**FARSA, Phenylalanine--tRNA ligase alpha subunit, Bos taurus**

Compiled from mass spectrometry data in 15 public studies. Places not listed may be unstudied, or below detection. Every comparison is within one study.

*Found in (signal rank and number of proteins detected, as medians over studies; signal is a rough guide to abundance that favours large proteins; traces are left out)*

  anterior pituitary [#500 of 3800 (1 study)]
  8-12 cell embryo [#440 of 1600 (1 study)]
  kidney [#930 of 5200 (1 study)]
  arcuate nucleus [#850 of 4300 (1 study)]
  rumen epithelium [#740 of 3000 (1 study)]
  granulosa cells [#1000 of 4100 (1 study)]
  cerebral cortex [#590 of 1200 (1 study)]
  blastocyst [#860 of 2200 (2 studies, 630 to 1100)]
  myoblasts [#1400 of 4800 (1 study)]
  testis [#1400 of 4400 (1 study)]
  MDBK cells (Bos taurus with Caprine alphaherpesvirus 1) [#1200 of 3100 (1 study)]
  4-6 cell embryo [#900 of 1600 (1 study)]
  MDBK cells [#1300 of 3100 (1 study)]
  embryo [#1100 of 1700 (1 study)]
  submandibular gland [#1500 of 3100 (1 study)]
  cumulus cells [#1200 of 2100 (1 study)]

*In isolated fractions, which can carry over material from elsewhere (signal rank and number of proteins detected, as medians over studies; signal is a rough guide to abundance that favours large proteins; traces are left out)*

  rod outer segments, membranes [#760 of 2900 (1 study)]